Ceacam1 (Cell adhesion molecule CEACAM1) in Mus musculus

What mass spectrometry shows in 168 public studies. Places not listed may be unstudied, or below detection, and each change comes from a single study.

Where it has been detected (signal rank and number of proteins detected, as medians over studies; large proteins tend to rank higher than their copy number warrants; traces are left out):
• feces (Mus musculus with microbial community); no. 13 of 170 (1 study)
• intestinal epithelial cells; no. 97 of 7300 (1 study)
• feces (microbial community with Mus musculus); no. 88 of 680 (3 studies, 80 to 240)
• cecal contents (microbial community with Mus musculus); no. 260 of 1800 (1 study)
• small intestine epithelium; no. 480 of 4200 (2 studies, 370 to 590)
• cecum; no. 570 of 4200 (1 study)
• colonic mucus; no. 430 of 1500 (1 study)
• feces; no. 280 of 560 (2 studies, 24 to 530)
• proximal colon; no. 900 of 5900 (1 study)
• blood plasma; no. 480 of 1400 (3 studies, 480 to 1700)
• saliva; no. 670 of 2700 (1 study)
• glomerular endothelial cells; no. 890 of 4000 (1 study)
• cecal submucosal edema; no. 650 of 2100 (1 study)
• prostate; no. 810 of 3100 (2 studies, 720 to 900)
• ileum; no. 1200 of 6100 (1 study)
• distal colon; no. 1200 of 6000 (1 study)
• urine; no. 400 of 580 (3 studies, 280 to 430)
• hepatoma cells; no. 1500 of 8600 (1 study)
• hepatocytes; no. 1300 of 5300 (4 studies, 230 to 4500)
• small intestine; no. 1500 of 6900 (1 study)
• liver-recruited macrophages; no. 1200 of 4600 (1 study)
• intestine; no. 1600 of 7800 (2 studies, 680 to 2500)
• colon; no. 1100 of 3900 (9 studies, middle half 900 to 1500)
• bone marrow neutrophils; no. 1400 of 4000 (3 studies, 970 to 1600)
• colon epithelium (Mus musculus with Citrobacter rodentium); no. 1800 of 6300 (1 study)
• jejunum; no. 1600 of 5400 (3 studies, 1400 to 1700)
• colon epithelial cells; no. 1700 of 5800 (4 studies, 460 to 3500)
• synovial fluid cells; no. 1300 of 3100 (1 study)
• podocytes; no. 1400 of 3500 (1 study)
• lung neutrophils; no. 1600 of 4000 (2 studies, 540 to 2600)
• liver; no. 1800 of 4800 (64 studies, middle half 1400 to 2600)
• lung; no. 2000 of 5800 (7 studies, 1000 to 5500)
• right ventricle; no. 1800 of 4900 (1 study)
• lineage-negative bone marrow cells; no. 1700 of 4000 (1 study)
• microglia; no. 2600 of 7800 (2 studies, 2500 to 2700)
• gonadal white adipocytes; no. 2600 of 7600 (1 study)
• left ventricle; no. 2200 of 5100 (2 studies, 1800 to 2500)
• mesangial cells; no. 1800 of 3500 (1 study)
• bone marrow-derived dendritic cells; no. 1800 of 3200 (1 study)
• peritoneal exudate cells; no. 2300 of 4700 (1 study)
• submandibular gland; no. 2200 of 3900 (1 study)
• intestinal organoids; no. 2400 of 4600 (3 studies, 1200 to 3800)
• kidney glomerulus; no. 3400 of 8800 (1 study)
• intestinal crypts; no. 2200 of 3800 (2 studies, 2100 to 2400)
• heart; no. 2500 of 4500 (4 studies, 1700 to 2700)
• liver endothelial cells; no. 2700 of 4100 (1 study)
• sublingual gland; no. 2700 of 3900 (1 study)
• spleen; no. 3400 of 6000 (2 studies, 2500 to 4200)
• colon (Mus musculus with Citrobacter rodentium); no. 3100 of 4700 (1 study)
• brain endothelial cells; no. 3600 of 6400 (2 studies, 3100 to 4100)
• sciatic nerve; no. 3900 of 7000 (3 studies, 3000 to 4800)
• brown adipose tissue; no. 3600 of 6000 (3 studies, 2200 to 3900)
• large intestine; no. 4100 of 7300 (1 study)
• mast cells; no. 3900 of 6600 (1 study)
• glomerulus; no. 3500 of 5300 (2 studies, 2900 to 4000)
• glomeruli; no. 4800 of 9700 (1 study)
• kidney; no. 4000 of 6600 (3 studies, 1500 to 4900)
• heart left ventricle; no. 3600 of 5100 (1 study)
• MIN6 cells; no. 4700 of 8300 (1 study)
• bone marrow-derived macrophages; no. 4400 of 7100 (2 studies)
• blood myeloid cells; no. 4100 of 6000 (1 study)
• bone marrow inflammatory monocytes; no. 4400 of 6700 (1 study)
• pancreas; no. 5100 of 7900 (1 study)

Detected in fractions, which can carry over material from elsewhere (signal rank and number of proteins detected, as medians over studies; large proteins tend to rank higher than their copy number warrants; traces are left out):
• feces, extracellular proteins (Mus musculus with microbial community); no. 53 of 370 (1 study)
• brain microvessels, microvascular fragments; no. 720 of 9100 (1 study)
• embryonic stem cells, cell surface; no. 280 of 1000 (1 study)
• dermal microvascular endothelial cells, extracellular vesicles; no. 910 of 3300 (1 study)

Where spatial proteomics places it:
• plasma membrane; E14TG2a cells

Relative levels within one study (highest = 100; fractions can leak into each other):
• glomerular endothelial cells 100, podocytes 48, mesangial cells 26
• liver 100, kidney 18, brain 6
• lung 100, kidney 28, spleen 13

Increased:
• MYCi361 vs untreated, both activated, in primary B cells from mouse lymph nodes: 1.6x (n=3)
• TLR9 ligand added vs none, in wild-type B cells stimulated with anti-IgM and anti-CD40, in splenic CD23+ B cells from mice, purified and stimulated in vitro: 1.7x (n=4)
• TLR9 ligand added vs none, in Rock1 knockout B cells stimulated with anti-IgM and anti-CD40, in splenic CD23+ B cells from mice, purified and stimulated in vitro: 1.8x (n=4)
• 4 weeks vs 1 week of age, in brain of C57BL/6J mice: quantified only in 4 weeks (n=9)
• day 3 vs day 0 of reprogramming, wild-type, in mouse embryonic fibroblasts and early iPSC colonies during reprogramming with Yamanaka factors: quantified only in WT day 3 (n=3)
• wild-type Citrobacter rodentium infection vs uninfected, in intestinal epithelial cells isolated from the colon of mice: 1.4x (n=2)
• 4 weeks vs 1 week of age, in kidney of C57BL/6J mice: 4.2x (n=10)
• 4 weeks vs 1 week of age, in liver of C57BL/6J mice: 2x (n=10)
• p62 T352A knock-in vs p62 wild type, both with hepatocyte Atg7 knockout, in cytoplasmic fraction of livers from 3-month-old C57BL/6 mice: 2.9x
• IL-4 vs untreated, in cultured primary mouse mast cells: 2.1x (n=4)
• IgE and IL-4 vs untreated, in cultured primary mouse mast cells: 2.2x (n=4)
• cerulein-induced acute pancreatitis vs sham, in pancreas of mice: 2.3x (n=6)
• 4 weeks vs 1 week of age, in spleen of C57BL/6J mice: 2.4x (n=10)

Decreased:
• activated vs naive, in primary B cells from mouse lymph nodes: 3.7x (n=3)
• LPS and IL-4 (24 h) vs naive, in CD19+ B cells sorted from lymph nodes of adult C57BL/6 mice: 2.3x (n=3)
• anti-CD40 + IL-4 (40 h) vs naive, in B cells purified from lymph nodes of adult C57BL/6 mice: 7x (n=3)
• anti-IgM (40 h) vs naive, in B cells purified from lymph nodes of adult C57BL/6 mice: 2.2x (n=3)
• anti-IgM + anti-CD40 (40 h) vs naive, in B cells purified from lymph nodes of adult C57BL/6 mice: 4.6x (n=3)
• anti-IgM + anti-CD40 + IL-4 (40 h) vs naive, in B cells purified from lymph nodes of adult C57BL/6 mice: 17x (n=3)
• anti-IgM + IL-4 (40 h) vs naive, in B cells purified from lymph nodes of adult C57BL/6 mice: 9.9x (n=3)
• GATA-2 -77 enhancer mutant vs wild type, in FACS-sorted blood progenitor cells from mice: 2.2x (n=3)
• germ-free vs conventional microbiota, in cecum of adult female C57BL/6J mice: 1.9x (n=7)
• CYLD-deficient vs wild-type, day 4 of reprogramming, in mouse embryonic fibroblasts and early iPSC colonies during reprogramming with Yamanaka factors: 1.7x (n=3)
• 2i + LIF medium vs serum + LIF medium, in 46C mouse embryonic stem cells: 1.6x (n=2)
• medium from Atg7 knockout adipocytes vs medium from wild type adipocytes, both on high-fat diet, in medium conditioned for 24 h by gonadal white adipose tissue adipocytes from high-fat-diet-fed mice: 2.7x (n=4)
• AAV wild-type Rbm20 vs PBS, in wild-type mice, in hearts of mice: 1.5x (n=4)
• liver-specific Uox knockout vs control, in kidney of mice with hepatocyte-specific Uox deletion and control mice: 1.8x (n=6)
• SEKI melanoma xenograft cachexia vs tumour-free controls, males, in liver of BALB/c nude mice: 1.4x (n=2)
• CCl4 vs olive oil control, in liver of male C57BL/6 mice: 1.4x (n=3)
• hepatocyte Tsc1 knockout vs wild type, in livers of adult female mice after 24 h fasting: 1.3x (n=4)
• hepatocyte Tsc1 knockout with RagA GTP vs wild type, in livers of adult female mice after 24 h fasting: 2.6x (n=4)
• advanced NASH (fibrotic) vs normal, in liver of mice: 1.6x (n=8)
• hepatocyte-specific Atg7 knockout vs control, in cytoplasmic fraction of livers from 3-month-old C57BL/6 mice: 3.4x
• hepatocyte Atg7 knockout with p62 S351A vs control, in cytoplasmic fraction of livers from 3-month-old C57BL/6 mice: 2x
• bleomycin vs saline, in Vcan heterozygous mice, in lung tissue of mice: 2.2x (n=3)
• bleomycin (21 days) vs PBS, in wild type, in lung of adult C57BL/6J mice: 1.5x (n=3)
• Neisseria OMVs (50 µg/mL, 24 h) vs PBS, in mouse macrophages in culture: 2.5x (n=3)
• 24 h 2D culture of primary hepatocytes vs whole liver, in primary hepatocytes isolated from liver of adult male C57BL/6NTac mice and 2D-cultured vs liver of adult male C57BL/6NTac mice: 2.3x (n=8)
• Pkp2 conditional knockout vs control, in right ventricle of mice: 1.6x (n=5)
• anti-IL-17RA antibody vs vehicle gel, both with imiquimod, in back skin of adult mice: 2.2x (n=6)

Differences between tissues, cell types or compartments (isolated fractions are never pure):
• distal vs proximal colon epithelium, in Mus musculus: 1.6x lower (n=4)
• liver vs brain, in Mus musculus: 16x higher (n=2)
• lung vs kidney, in Mus musculus: 3.2x higher (n=3)
• mesangial cells vs endothelial cells, in Mus musculus: 3.7x lower (n=5)
• podocytes vs endothelial cells, in Mus musculus: 2.1x lower (n=5)
• epithelial cell-enriched fraction vs whole jejunum tissue, in Mus musculus: 2.8x higher (n=9)